**Homo sapiens A0A1U9X9A1 (Valine--tRNA ligase)**

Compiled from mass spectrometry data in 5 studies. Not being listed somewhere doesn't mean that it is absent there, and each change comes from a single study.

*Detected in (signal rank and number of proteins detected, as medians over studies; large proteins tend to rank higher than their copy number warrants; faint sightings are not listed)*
  liver microtissues  rank 250 of 1300 (1 study)
  coronary artery smooth muscle cells  rank 520 of 3600 (2 studies, 500 to 540)
  hTERT-BJ-5ta fibroblasts  rank 550 of 2300 (1 study)
  neutrophils  rank 1700 of 2500 (1 study)